B2M – Beta-2-microglobulin in Homo sapiens [P61769] (entries 1 to 267 of 1336)

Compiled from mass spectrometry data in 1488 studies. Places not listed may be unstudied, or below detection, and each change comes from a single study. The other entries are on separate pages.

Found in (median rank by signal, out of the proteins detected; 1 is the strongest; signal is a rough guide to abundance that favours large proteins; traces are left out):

  monocyte-derived mature dendritic cells (Homo sapiens with Human alphaherpesvirus 2); #18 of 3900 (1 study)
  monocyte-derived mature dendritic cells; #24 of 3900 (1 study)
  head and neck squamous cell carcinoma tumor; #40 of 9200 (1 study)
  mature monocyte-derived dendritic cells (Homo sapiens with human herpesvirus 2); #28 of 3800 (1 study)
  semen; #20 of 1300 (2 studies, 17 to 22)
  circulating osteoprogenitor cells; #34 of 2900 (1 study)
  breast milk; #18 of 460 (1 study)
  nasal secretions; #37 of 1400 (1 study)
  SCaBER cells; #75 of 5400 (1 study)
  tear fluid; #45 of 1800 (9 studies, middle half 28 to 94)
  amniotic fluid cells; #46 of 1800 (3 studies, 38 to 140)
  cerebrospinal fluid; #34 of 680 (34 studies, middle half 22 to 56)
  monocyte-derived mature dendritic cells (Homo sapiens with Human alphaherpesvirus 1); #84 of 3900 (1 study)
  mature monocyte-derived dendritic cells; #86 of 3800 (1 study)
  seminal plasma; #30 of 460 (2 studies, 14 to 46)
  induced regulatory T cells; #88 of 3500 (1 study)
  skeletal muscle interstitial fluid; #30 of 380 (1 study)
  Ewing sarcoma cells; #130 of 7300 (1 study)
  dermal interstitial fluid; #63 of 1300 (1 study)
  mature monocyte-derived dendritic cells (Homo sapiens with human herpesvirus 1); #110 of 3800 (1 study)
  aqueous humor; #48 of 700 (7 studies, 27 to 210)
  ocular surface; #74 of 1600 (1 study)
  bronchoalveolar lavage fluid (Homo sapiens with Severe acute respiratory syndrome coronavirus 2); #50 of 720 (1 study)
  3D intestinal model; #64 of 1100 (1 study)
  monocyte-derived macrophages; #130 of 4300 (9 studies, middle half 63 to 190)
  SCC-25 cells; #120 of 3300 (1 study)
  SeAx cells; #130 of 3500 (1 study)
  SD-1 cells; #170 of 5700 (1 study)
  alveolar type 2 epithelial cells; #120 of 2600 (1 study)
  tear fluid and conjunctival cells; #78 of 1100 (1 study)
  urine; #62 of 680 (16 studies, middle half 36 to 120)
  mobilized peripheral blood CD34+ cells; #220 of 8300 (1 study)
  adrenal medulla; #130 of 2400 (1 study)
  pericytes (Homo sapiens with Severe acute respiratory syndrome coronavirus 2); #220 of 6500 (1 study)
  CD4+ CAR-T cells; #200 of 5100 (1 study)
  3D intestinal model (Homo sapiens with Entamoeba histolytica); #97 of 1200 (1 study)
  lung alveoli; #120 of 1700 (1 study)
  KGN cells; #180 of 4100 (3 studies, 140 to 230)
  activated CD4+ T cells; #170 of 3400 (1 study)
  platelets; #160 of 3100 (7 studies, 140 to 170)
  pericytes (Homo sapiens with Human immunodeficiency virus 1 with Severe acute respiratory syndrome coronavirus 2); #230 of 6500 (1 study)
  DKFZ-BT66 cells; #220 of 5700 (1 study)
  saliva (microbial community with Homo sapiens); #100 of 1200 (2 studies, 62 to 140)
  SET-2 cells; #230 of 5900 (1 study)
  tumor-associated macrophages; #200 of 4700 (2 studies, 72 to 330)
  peripheral blood leukemia cells; #230 of 5600 (3 studies, 220 to 340)
  RPMI-8226 cells; #210 of 4900 (3 studies, 160 to 1100)
  pancreatic ductal adenocarcinoma xenograft (Homo sapiens with Mus musculus); #170 of 2800 (1 study)
  microglia; #270 of 7200 (1 study)
  CD34+ hematopoietic stem/progenitor cells; #260 of 7000 (1 study)
  intestinal epithelial cell monolayers; #240 of 5500 (1 study)
  intestinal organoid monolayers (Homo sapiens with microbial community); #250 of 6300 (1 study)
  saliva; #74 of 530 (16 studies, middle half 44 to 160)
  pericytes; #260 of 6500 (1 study)
  sputum; #120 of 1400 (4 studies, 54 to 730)
  LP-1 cells; #300 of 8100 (1 study)
  SKM-1 cells; #260 of 6000 (1 study)
  thyroid; #150 of 1900 (3 studies, 100 to 580)
  skin organoid epidermis; #290 of 7100 (1 study)
  peripheral blood AML blasts; #260 of 5500 (1 study)
  bone marrow mesenchymal progenitor cells; #210 of 3500 (1 study)
  leukemic stem/progenitor cells; #310 of 7800 (1 study)
  PEO1 cells; #280 of 6300 (1 study)
  lung tumor; #260 of 4700 (5 studies, 66 to 4500)
  ascending colon; #180 of 2300 (1 study)
  monocyte-derived dendritic cells; #170 of 2100 (1 study)
  thyroid gland; #210 of 2700 (2 studies, 82 to 330)
  feces (microbial community with Homo sapiens); #160 of 1600 (1 study)
  umbilical cord blood; #190 of 2200 (1 study)
  bronchoalveolar lavage fluid; #180 of 1800 (5 studies, 68 to 310)
  colorectal tumor; #250 of 3600 (4 studies, 190 to 490)
  memory T cells; #310 of 5500 (1 study)
  KG-1a cells; #330 of 6000 (1 study)
  CD8+ CAR-T cells; #340 of 6400 (1 study)
  GAMG cells; #360 of 7000 (2 studies, 350 to 370)
  CD34+ bone marrow cells; #280 of 4100 (1 study)
  THP-1 cells (Homo sapiens with Mycobacterium marinum); #240 of 3100 (1 study)
  urinary bladder; #300 of 4600 (1 study)
  vitreous humor; #110 of 600 (4 studies, 76 to 270)
  BT40 cells; #310 of 4600 (1 study)
  liver sinusoidal endothelial cells; #380 of 6800 (1 study)
  HFF-1 cells (Homo sapiens with Human betaherpesvirus 5); #330 of 5100 (1 study)
  lymph node; #210 of 2000 (1 study)
  HepaRG cells; #220 of 2200 (3 studies, 180 to 580)
  adipose-derived stem cells; #260 of 3100 (1 study)
  granulosa cells; #300 of 4000 (4 studies, 200 to 540)
  blood platelets; #210 of 1900 (3 studies, 130 to 400)
  appendix; #210 of 2000 (1 study)
  Mono-Mac-6 cells; #370 of 6000 (1 study)
  PLB-985 cells; #370 of 5900 (1 study)
  MM6 cells; #370 of 5900 (1 study)
  tumor interstitial fluid; #230 of 2200 (1 study)
  NB4 cells; #340 of 4900 (2 studies, 110 to 570)
  mural thrombus; #200 of 1700 (1 study)
  PL45 cells; #240 of 2500 (1 study)
  prostate; #250 of 2500 (5 studies, 120 to 820)
  OPM-2 cells; #440 of 8100 (1 study)
  germinal vesicle oocytes; #380 of 6000 (1 study)
  naive T cells; #370 of 5400 (1 study)
  AML cells; #390 of 6000 (3 studies, 200 to 1100)
  U251 cells; #370 of 5400 (3 studies, 280 to 5000)
  H226 cells; #280 of 3100 (1 study)
  trigeminal ganglion; #240 of 2300 (1 study)
  pancreatic ductal adenocarcinoma cells; #190 of 1400 (1 study)
  LX-2 cells; #440 of 7300 (2 studies, 210 to 670)
  thrombus; #250 of 2300 (1 study)
  EBC-1 cells; #360 of 5000 (2 studies, 330 to 400)
  cerebrospinal fluid (Homo sapiens with Streptococcus pneumoniae); #66 of 160 (1 study)
  blastocyst; #400 of 5800 (1 study)
  A431 cells; #420 of 6200 (4 studies, 390 to 500)
  ME-1 cells; #400 of 5800 (1 study)
  carotid artery; #190 of 1300 (2 studies, 150 to 240)
  nasopharyngeal swab (Homo sapiens with Severe acute respiratory syndrome coronavirus 2); #55 of 100 (1 study)
  paraganglioma; #320 of 3500 (1 study)
  distal colon; #220 of 1600 (1 study)
  HSMM-C3 cells; #350 of 4100 (1 study)
  proximal colon; #220 of 1600 (1 study)
  skin-derived mast cells; #360 of 4100 (1 study)
  HGEK-16 gingival keratinocytes (Homo sapiens with Aggregatibacter actinomycetemcomitans); #330 of 3300 (1 study)
  H4 cells; #410 of 5100 (1 study)
  HPNE cells; #400 of 4900 (1 study)
  surgical drain fluid; #240 of 1700 (1 study)
  gingival fibroblasts (Homo sapiens with Human alphaherpesvirus 1); #420 of 5200 (1 study)
  SK-MEL-147 cells; #520 of 8000 (1 study)
  mature scar; #220 of 1400 (1 study)
  glioblastoma; #350 of 3400 (6 studies, 160 to 3900)
  foreskin fibroblasts; #330 of 3000 (3 studies, 170 to 4000)
  testicular peritubular cells; #310 of 2600 (2 studies, 290 to 320)
  HFF-1 cells (Homo sapiens with Monkeypox virus); #330 of 3000 (1 study)
  786-O cells; #280 of 2200 (1 study)
  HCC1937 cells; #390 of 4100 (1 study)
  thymus; #340 of 3100 (1 study)
  sweat; #190 of 920 (2 studies, 180 to 190)
  JeKo-1 cells; #460 of 5500 (1 study)
  muscle-tendon tissue; #340 of 3000 (1 study)
  intracellular in epithelial cells (Pseudomonas aeruginosa with Homo sapiens); #400 of 4200 (1 study)
  bone marrow leukemic blasts; #290 of 2200 (1 study)
  CuFi-5 cells; #380 of 3700 (1 study)
  Capan-2 cells; #310 of 2400 (3 studies, 290 to 420)
  PL-21 cells; #480 of 5700 (1 study)
  LN-18 cells; #300 of 2300 (1 study)
  blood plasma (Homo sapiens with Severe acute respiratory syndrome coronavirus 2); #110 of 290 (1 study)
  ovarian tumor; #550 of 7300 (3 studies, 260 to 1200)
  SKOV3-IP1 cells; #520 of 6300 (1 study)
  AMO-1 cells; #410 of 3900 (2 studies, 160 to 660)
  cultured cancer cells; #600 of 8300 (1 study)
  enteroids; #520 of 6300 (1 study)
  terminal ileum; #260 of 1500 (1 study)
  SU.86.86 cells; #590 of 7900 (1 study)
  hCMEC/D3 cells; #490 of 5500 (2 studies, 380 to 610)
  Hs 766T cells; #330 of 2400 (2 studies, 260 to 400)
  MDA-MB-435 cells; #300 of 2000 (1 study)
  astrocytes (Homo sapiens with Severe acute respiratory syndrome coronavirus 2); #500 of 5600 (1 study)
  iPSC-derived astrocytes (Homo sapiens with JC polyomavirus); #590 of 7600 (1 study)
  SK-HEP-1 cells; #410 of 3600 (1 study)
  PNT1A cells; #490 of 5300 (1 study)
  pelvis; #500 of 5400 (1 study)
  SK-MEL-239 cells; #470 of 4700 (1 study)
  epidermal keratinocytes; #380 of 2900 (3 studies, 180 to 2200)
  seminal vesicle; #300 of 1800 (1 study)
  RS4;11 cells; #540 of 5800 (1 study)
  sonicate fluid; #310 of 1900 (2 studies, 180 to 430)
  CFPAC-1 cells; #330 of 2200 (2 studies, 220 to 450)
  HGEK-16 gingival keratinocytes (Homo sapiens with Aggregatibacter aphrophilus); #420 of 3300 (1 study)
  gingival crevicular fluid (Homo sapiens with microbial community); #360 of 2500 (1 study)
  synovial fluid; #160 of 490 (1 study)
  regulatory T cells; #410 of 3100 (1 study)
  HGEK-16 gingival keratinocytes (Homo sapiens with Aggregatibacter aphrophilus with Aggregatibacter actinomycetemcomitans); #420 of 3300 (1 study)
  HMEC-1 cells; #420 of 3300 (1 study)
  chronic lymphocytic leukemia cells; #460 of 3800 (3 studies, 440 to 580)
  patient-derived glioblastoma cells; #480 of 4100 (1 study)
  SNU-423 cells; #600 of 6600 (1 study)
  CD4+ T cells; #390 of 2700 (5 studies, 130 to 840)
  HEL92.1.7 cells; #570 of 5800 (1 study)
  OCI-AML5 cells; #570 of 5900 (1 study)
  CD8+ T cell clones; #400 of 2800 (1 study)
  pancreatic stroma; #340 of 2000 (1 study)
  high-grade glioma; #440 of 3500 (2 studies, 160 to 720)
  HGEK-16 gingival keratinocytes; #420 of 3100 (1 study)
  sperm; #490 of 4000 (7 studies, 70 to 840)
  endothelial colony forming cells; #710 of 8300 (1 study)
  Ramos cells; #520 of 4500 (5 studies, 360 to 690)
  hepatic stellate cells; #630 of 6400 (1 study)
  subcutaneous adipose tissue; #440 of 3100 (4 studies, 390 to 660)
  2-cell embryo; #620 of 6100 (1 study)
  cultured adipocytes; #620 of 6000 (1 study)
  ML-2 cells; #610 of 5800 (1 study)
  dermal lymphatic endothelial cells; #550 of 4600 (1 study)
  stem cell-derived islets; #550 of 4700 (1 study)
  RCC4 cells; #650 of 6300 (1 study)
  KG-1 cells; #640 of 6000 (1 study)
  SIG-M5 cells; #640 of 5800 (1 study)
  QH cells; #500 of 3500 (1 study)
  U937 cells; #620 of 5400 (6 studies, 420 to 2200)
  gingival epithelial cells; #280 of 1100 (1 study)
  EOL-1 cells; #640 of 5900 (1 study)
  OV231 cells; #720 of 7200 (1 study)
  LS1034 cells; #750 of 7900 (1 study)
  SK-OV-3 cells; #530 of 3900 (4 studies, 390 to 1800)
  visceral adipose tissue; #410 of 2300 (3 studies, 270 to 460)
  colon mucosa; #530 of 3700 (4 studies, 200 to 600)
  pelvis bone marrow; #650 of 5500 (1 study)
  uterine fluid; #430 of 2400 (1 study)
  A549-ACE2 cells (Homo sapiens with Severe acute respiratory syndrome-related coronavirus); #670 of 5700 (1 study)
  rectal cancer; #560 of 4000 (1 study)
  colon goblet cells; #730 of 6800 (1 study)
  MOLM-13 cells; #680 of 5800 (3 studies, 530 to 2200)
  Panc-1 cells; #660 of 5300 (9 studies, middle half 540 to 1200)
  melanoma; #770 of 7300 (3 studies, 460 to 3600)
  OE33 cells; #610 of 4600 (2 studies, 410 to 810)
  glomeruli; #560 of 3800 (2 studies, 400 to 730)
  CD8+ T cells; #440 of 2400 (4 studies, 85 to 840)
  aortic valve; #560 of 3800 (1 study)
  pancreatic cancer cells; #720 of 6300 (1 study)
  skin tumor; #740 of 6500 (1 study)
  amnion; #420 of 2100 (1 study)
  neutrophils; #510 of 3100 (4 studies, 53 to 1000)
  DKFZ-BT40 cells; #700 of 5600 (1 study)
  OCI cells; #500 of 2900 (1 study)
  blood neutrophils; #570 of 3800 (9 studies, middle half 280 to 670)
  exhaled breath condensate; #150 of 270 (1 study)
  esophageal epithelium; #470 of 2500 (1 study)
  OCI-AML2 cells; #690 of 5200 (2 studies, 570 to 800)
  HFF-1 cells; #650 of 4700 (4 studies, 320 to 860)
  monocytes; #510 of 2900 (4 studies, 270 to 700)
  seroma fluid; #140 of 210 (1 study)
  drain fluid; #360 of 1500 (1 study)
  HEL cells; #710 of 5500 (1 study)
  naive B cells; #550 of 3300 (2 studies, 66 to 1000)
  pancreatic tumor; #490 of 2600 (3 studies, 380 to 510)
  infrarenal aorta; #470 of 2300 (1 study)
  CHME3 cells; #600 of 3800 (1 study)
  lymphoma cell lines; #930 of 9100 (1 study)
  follicular fluid; #300 of 980 (1 study)
  THP-1 cells; #650 of 4400 (15 studies, middle half 430 to 1200)
  femoral artery; #590 of 3600 (1 study)
  HPAF-II cells; #510 of 2700 (3 studies, 120 to 550)
  BxPC-3 cells; #480 of 2400 (1 study)
  LM3 cells; #720 of 5300 (1 study)
  right atrial appendage; #620 of 3900 (1 study)
  SiHa cells (Homo sapiens with Human papillomavirus type 16); #620 of 3900 (1 study)
  bile; #450 of 2000 (2 studies, 390 to 510)
  dental plaque (microbial community with Homo sapiens); #500 of 2500 (1 study)
  monocytes (Homo sapiens with Zika virus); #530 of 2800 (1 study)
  blood serum; #200 of 400 (20 studies, middle half 170 to 230)
  blood plasma; #200 of 390 (39 studies, middle half 170 to 230)
  astrocytes (Homo sapiens with Human immunodeficiency virus 1 with Severe acute respiratory syndrome coronavirus 2); #750 of 5600 (1 study)
  vertebra bone marrow; #750 of 5400 (1 study)
  SUM159PT cells; #760 of 5500 (5 studies, 360 to 2800)
  olfactory mucosa; #590 of 3300 (1 study)
  liver metastasis; #860 of 7000 (1 study)
  fibroblastic foci; #470 of 2000 (2 studies, 260 to 670)
  IMR-90 cells; #980 of 8500 (1 study)
  jejunal enterocytes; #830 of 6200 (1 study)
  SEM cells; #960 of 8100 (1 study)
  CD4+CCR6+ T cells; #750 of 5000 (1 study)
  T cells; #650 of 3700 (7 studies, 91 to 2500)
  bronchial epithelial cells; #720 of 4600 (2 studies, 590 to 850)
  endometrial stromal cells; #380 of 1300 (1 study)
  upper respiratory tract swabs (Homo sapiens with Severe acute respiratory syndrome coronavirus 2); #370 of 1200 (1 study)
  interventricular septum; #800 of 5400 (1 study)
  epidermis; #440 of 1600 (2 studies, 380 to 490)
  macrophages; #680 of 3900 (1 study)
  intestine; #530 of 2400 (2 studies, 280 to 780)
  SNU-387 cells; #870 of 6300 (2 studies, 280 to 1500)
  kidney; #600 of 3000 (7 studies, 130 to 3000)
  left atrium; #800 of 5300 (1 study)